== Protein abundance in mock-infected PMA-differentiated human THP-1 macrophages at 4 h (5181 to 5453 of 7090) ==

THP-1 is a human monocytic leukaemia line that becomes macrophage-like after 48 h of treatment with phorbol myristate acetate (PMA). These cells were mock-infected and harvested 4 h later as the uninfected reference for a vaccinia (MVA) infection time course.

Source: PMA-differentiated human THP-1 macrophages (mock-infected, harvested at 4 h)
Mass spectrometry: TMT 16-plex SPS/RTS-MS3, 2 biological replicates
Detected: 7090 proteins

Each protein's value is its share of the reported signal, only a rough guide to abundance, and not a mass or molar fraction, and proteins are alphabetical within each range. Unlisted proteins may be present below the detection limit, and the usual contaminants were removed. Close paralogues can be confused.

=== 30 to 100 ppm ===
ABCB1, ATP-dependent translocase ABCB1
ABCC1, Multidrug resistance-associated protein 1
ACOT8, Acyl-coenzyme A thioesterase 8
ADARB1, Double-stranded RNA-specific editase 1
ADNP2, Activity-dependent neuroprotector homeobox protein 2
AKNA, Microtubule organization protein AKNA
ALDH3B1, Aldehyde dehydrogenase family 3 member B1
AMBRA1, Activating molecule in BECN1-regulated autophagy protein 1
ANXA8, Annexin A8
ARHGEF10L, Rho guanine nucleotide exchange factor 10-like protein
ARL6IP1, ADP-ribosylation factor-like protein 6-interacting protein 1
ASF1A, Histone chaperone ASF1A
ASPSCR1, Tether containing UBX domain for GLUT4
ATG4A, Cysteine protease ATG4A
ATXN1, Ataxin-1
BCL7B, B-cell CLL/lymphoma 7 protein family member B
BLM, RecQ-like DNA helicase BLM
C7orf25, UPF0415 protein C7orf25
CAMLG, Guided entry of tail-anchored proteins factor CAMLG
CCDC50, Coiled-coil domain-containing protein 50
CDK7, Cyclin-dependent kinase 7
CEMIP2, Cell surface hyaluronidase CEMIP2
CHCHD4, Mitochondrial intermembrane space import and assembly protein 40
CLDND1, Claudin domain-containing protein 1
CMC1, COX assembly mitochondrial protein homolog
CNN3, Calponin-3
COL7A1, Collagen alpha-1(VII) chain
CRIP2, Cysteine-rich protein 2
CTNNA2, Catenin alpha-2
DAP, Death-associated protein 1
DAPK1, Death-associated protein kinase 1
DAPK3, Death-associated protein kinase 3
DCAF10, DDB1- and CUL4-associated factor 10
DERPC, Decreased expression in renal and prostate cancer protein
DIMT1, Dimethyladenosine transferase
DNAH17, Dynein axonemal heavy chain 17
DPCD, Protein DPCD
DUS2, tRNA-dihydrouridine(20) synthase [NAD(P)+]-like
DUSP1, Dual specificity protein phosphatase 1
DYNC2H1, Cytoplasmic dynein 2 heavy chain 1
E2F4, Transcription factor E2F4
EMC4, ER membrane protein complex subunit 4
ERF, ETS domain-containing transcription factor ERF
EVI5L, EVI5-like protein
FAM111A, Serine protease FAM111A
FBXO3, F-box only protein 3
FBXW11, F-box/WD repeat-containing protein 11
FUNDC2, FUN14 domain-containing protein 2
GAN, Gigaxonin
GON7, EKC/KEOPS complex subunit GON7
HAUS5, HAUS augmin-like complex subunit 5
HCK, Tyrosine-protein kinase HCK
HDDC3, Guanosine-3',5'-bis(diphosphate) 3'-pyrophosphohydrolase MESH1
HINT3, Adenosine 5'-monophosphoramidase HINT3
HS3ST3A1, Heparan sulfate glucosamine 3-O-sulfotransferase 3A1
IFT52, Intraflagellar transport protein 52 homolog
IMP3, U3 small nucleolar ribonucleoprotein protein IMP3
KAT6B, Histone acetyltransferase KAT6B
KAT8, Histone acetyltransferase KAT8
LAIR1, Leukocyte-associated immunoglobulin-like receptor 1
LMBRD2, G-protein coupled receptor-associated protein LMBRD2
LSM14B, Protein LSM14 homolog B
LY75, Lymphocyte antigen 75
MAN1C1, Mannosyl-oligosaccharide 1,2-alpha-mannosidase IC
MARCHF6, E3 ubiquitin-protein ligase MARCHF6
MARS2, Methionine--tRNA ligase, mitochondrial
MAX, Protein max
MED25, Mediator of RNA polymerase II transcription subunit 25
MEFV, Pyrin
MEMO1, Protein MEMO1
METTL9, Protein-L-histidine N-pros-methyltransferase
MOCS2, Molybdopterin synthase sulfur carrier subunit
MRGBP, MRG/MORF4L-binding protein
MRPL23, Large ribosomal subunit protein uL23m
MT-ND1, NADH-ubiquinone oxidoreductase chain 1
MTRES1, Mitochondrial transcription rescue factor 1
MTUS1, Microtubule-associated tumor suppressor 1
NAB2, NGFI-A-binding protein 2
NBEA, Neurobeachin
NDRG1, Protein NDRG1
NDUFA3, NADH dehydrogenase [ubiquinone] 1 alpha subcomplex subunit 3
NEU1, Sialidase-1
NKAP, NF-kappa-B-activating protein
NKAPD1, Uncharacterized protein NKAPD1
NTMT1, N-terminal Xaa-Pro-Lys N-methyltransferase 1
PAPOLG, Poly(A) polymerase gamma
PHAX, Phosphorylated adapter RNA export protein
POLG2, DNA polymerase subunit gamma-2
PPP1CC, Serine/threonine-protein phosphatase PP1-gamma catalytic subunit
PPP4R3B, Serine/threonine-protein phosphatase 4 regulatory subunit 3B
PRKAR2B, cAMP-dependent protein kinase type II-beta regulatory subunit
RAB12, Ras-related protein Rab-12
RAB4A, Ras-related protein Rab-4A
RING1, E3 ubiquitin-protein ligase RING1
RRP8, Ribosomal RNA-processing protein 8
RUNX1, Runt-related transcription factor 1
S1PR3, Sphingosine 1-phosphate receptor 3
SERAC1, Protein SERAC1
SETMAR, Histone-lysine N-methyltransferase SETMAR
SGF29, SAGA-associated factor 29
SH3BP2, SH3 domain-binding protein 2
SHOC2, Leucine-rich repeat protein SHOC-2
SIAE, Sialate O-acetylesterase
SLAMF7, SLAM family member 7
SLC67A1, Solute carrier family 67 member A1
SMARCD1, SWI/SNF-related matrix-associated actin-dependent regulator of chromatin subfamily D member 1
SMIM20, Small integral membrane protein 20
SP1, Transcription factor Sp1
SP110, Sp110 nuclear body protein
SPATA20, Spermatogenesis-associated protein 20
SPCS3, Signal peptidase complex subunit 3
SPOUT1, 28S rRNA (uridine-N(3))-methyltransferase
SRSF2, Serine/arginine-rich splicing factor 2
SYNM, Synemin
SYPL1, Synaptophysin-like protein 1
TAF8, Transcription initiation factor TFIID subunit 8
TBC1D17, TBC1 domain family member 17
TBP, TATA-box-binding protein
TERF2, Telomeric repeat-binding factor 2
THBS4, Thrombospondin-4
THEM4, Acyl-coenzyme A thioesterase THEM4
THOC7, THO complex subunit 7
TMEM115, Transmembrane protein 115
TMEM59, Transmembrane protein 59
TMEM63B, Mechanosensitive cation channel TMEM63B
TMPPE, Transmembrane protein with metallophosphoesterase domain
TPK1, Thiamine pyrophosphokinase 1
TRAPPC14, Trafficking protein particle complex subunit 14
TTC7A, Tetratricopeptide repeat protein 7A
UBE2G2, Ubiquitin-conjugating enzyme E2 G2
UBTD2, Ubiquitin domain-containing protein 2
UPF3B, Regulator of nonsense transcripts 3B
WASHC2C, WASH complex subunit 2C
WASL, Actin nucleation-promoting factor WASL
ZC3H12D, Probable ribonuclease ZC3H12D
ZCCHC7, Zinc finger CCHC domain-containing protein 7
ZFAND1, AN1-type zinc finger protein 1
ZGPAT, Zinc finger CCCH-type with G patch domain-containing protein
ZNF740, Zinc finger protein 740

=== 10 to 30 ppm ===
ACAD11, Acyl-CoA dehydrogenase family member 11
ADISSP, Adipose-secreted signaling protein
AEBP2, Zinc finger protein AEBP2
ALDH7A1, Alpha-aminoadipic semialdehyde dehydrogenase
ALKBH1, Nucleic acid dioxygenase ALKBH1
ANAPC13, Anaphase-promoting complex subunit 13
ANGEL1, Protein angel homolog 1
ANKRD13A, Ankyrin repeat domain-containing protein 13A
ANXA3, Annexin A3
APOO, MICOS complex subunit MIC26
ARL15, ADP-ribosylation factor-like protein 15
ARL2, ADP-ribosylation factor-like protein 2
ATG13, Autophagy-related protein 13
BIN3, Bridging integrator 3
BLTP1, Bridge-like lipid transfer protein family member 1
BTD, Biotinidase
BTN2A1, Butyrophilin subfamily 2 member A1
BUD31, Protein BUD31 homolog
C1orf43, Protein C1orf43
C3orf38, Uncharacterized protein C3orf38
C5orf24, UPF0461 protein C5orf24
C6orf89, Bombesin receptor-activated protein C6orf89
C8orf82, UPF0598 protein C8orf82
CABLES2, CDK5 and ABL1 enzyme substrate 2
CAMKK1, Calcium/calmodulin-dependent protein kinase kinase 1
CCDC12, Coiled-coil domain-containing protein 12
CDKN1A, Cyclin-dependent kinase inhibitor 1
CISD2, CDGSH iron-sulfur domain-containing protein 2
CLN5, Bis(monoacylglycero)phosphate synthase CLN5
CMC2, COX assembly mitochondrial protein 2 homolog
CMC4, Cx9C motif-containing protein 4
COMMD1, COMM domain-containing protein 1
COX7C, Cytochrome c oxidase subunit 7C, mitochondrial
CREB1, Cyclic AMP-responsive element-binding protein 1
CTBS, Di-N-acetylchitobiase
DENND6A, Protein DENND6A
ELL2, RNA polymerase II elongation factor ELL2
EPG5, Ectopic P granules protein 5 homolog
ETNK1, Ethanolamine kinase 1
EVI2B, Protein EVI2B
EXOC6B, Exocyst complex component 6B
EXOG, Nuclease EXOG, mitochondrial
F11R, Junctional adhesion molecule A
FAHD1, Oxaloacetate tautomerase FAHD1, mitochondrial
FAM177A1, Protein FAM177A1
FARS2, Phenylalanine--tRNA ligase, mitochondrial
FBXO11, F-box only protein 11
FCER1G, High affinity immunoglobulin epsilon receptor subunit gamma
FOSL1, Fos-related antigen 1
FUCA2, Plasma alpha-L-fucosidase
FURIN, Furin
GALE, UDP-glucose 4-epimerase
GLT8D1, Glycosyltransferase 8 domain-containing protein 1
HAUS2, HAUS augmin-like complex subunit 2
HELB, DNA helicase B
HLA-C, HLA class I histocompatibility antigen, C alpha chain
HYCC2, Hyccin 2
IBTK, Inhibitor of Bruton tyrosine kinase
IFT74, Intraflagellar transport protein 74 homolog
IRF2BP2, Interferon regulatory factor 2-binding protein 2
JPT1, Jupiter microtubule associated homolog 1
KDM6B, Lysine-specific demethylase 6B
KHDC4, KH homology domain-containing protein 4
L3MBTL3, Lethal(3)malignant brain tumor-like protein 3
LAMTOR5, Ragulator complex protein LAMTOR5
LARP4, La-related protein 4
LRIG2, Leucine-rich repeats and immunoglobulin-like domains protein 2
LRRC8D, Volume-regulated anion channel subunit LRRC8D
LSM1, U6 snRNA-associated Sm-like protein LSm1
LTBP2, Latent-transforming growth factor beta-binding protein 2
LUC7L2, Putative RNA-binding protein Luc7-like 2
MAU2, MAU2 chromatid cohesion factor homolog
MCFD2, Multiple coagulation factor deficiency protein 2
MCUR1, Mitochondrial calcium uniporter regulator 1
MED13L, Mediator of RNA polymerase II transcription subunit 13-like
METTL15, 12S rRNA N(4)-cytidine methyltransferase METTL15
METTL2A, tRNA N(3)-cytidine methyltransferase METTL2A
MID1IP1, Mid1-interacting protein 1
MIF4GD, MIF4G domain-containing protein
MON1B, Vacuolar fusion protein MON1 homolog B
MRPL43, Large ribosomal subunit protein mL43
MYD88, Myeloid differentiation primary response protein MyD88
MYEF2, Myelin expression factor 2
MZT1, Mitotic-spindle organizing protein 1
NEURL4, Neuralized-like protein 4
NRIP3, Nuclear receptor-interacting protein 3
NUP62, Nuclear pore glycoprotein p62
OCIAD2, OCIA domain-containing protein 2
PCBD2, Pterin-4-alpha-carbinolamine dehydratase 2
PCSK6, Proprotein convertase subtilisin/kexin type 6
PHLPP1, PH domain leucine-rich repeat-containing protein phosphatase 1
PIK3R5, Phosphoinositide 3-kinase regulatory subunit 5
PPFIA3, Liprin-alpha-3
PPM1E, Protein phosphatase 1E
PRKAB2, 5'-AMP-activated protein kinase subunit beta-2
PTP4A1, Protein tyrosine phosphatase type IVA 1
QTRT2, Queuine tRNA-ribosyltransferase accessory subunit 2
RAB24, Ras-related protein Rab-24
RGL2, Ral guanine nucleotide dissociation stimulator-like 2
RGPD2, RANBP2-like and GRIP domain-containing protein 2
RGPD8, RANBP2-like and GRIP domain-containing protein 8
RPL37, Large ribosomal subunit protein eL37
RUBCNL, Protein associated with UVRAG as autophagy enhancer
RWDD2A, RWD domain-containing protein 2A
SGK1, Serine/threonine-protein kinase Sgk1
SGSH, N-sulphoglucosamine sulphohydrolase
SLAMF8, SLAM family member 8
SLC12A2, Solute carrier family 12 member 2
SLC25A15, Mitochondrial ornithine transporter 1
SLC35F2, Solute carrier family 35 member F2
SMPD1, Sphingomyelin phosphodiesterase
SMYD3, Histone-lysine N-methyltransferase SMYD3
SNAP91, Clathrin coat assembly protein AP180
SPDL1, Protein Spindly
SPPL2A, Signal peptide peptidase-like 2A
ST3GAL1, CMP-N-acetylneuraminate-beta-galactosamide-alpha-2,3-sialyltransferase 1
STARD7, StAR-related lipid transfer protein 7, mitochondrial
SUMF1, Formylglycine-generating enzyme
TBCEL, Tubulin-specific chaperone cofactor E-like protein
TCF25, Ribosome quality control complex subunit TCF25
TEAD1, Transcriptional enhancer factor TEF-1
TFE3, Transcription factor E3
TMEM70, Transmembrane protein 70, mitochondrial
TRA2A, Transformer-2 protein homolog alpha
TRMT11, tRNA (guanine(10)-N(2))-methyltransferase TRMT11
TSPAN14, Tetraspanin-14
TTYH3, Protein tweety homolog 3
UBE2E3, Ubiquitin-conjugating enzyme E2 E3
UBXN1, UBX domain-containing protein 1
VMA12, Vacuolar ATPase assembly protein VMA12
WDR35, WD repeat-containing protein 35
XXYLT1, Xyloside xylosyltransferase 1
ZBTB21, Zinc finger and BTB domain-containing protein 21
ZNF384, Zinc finger protein 384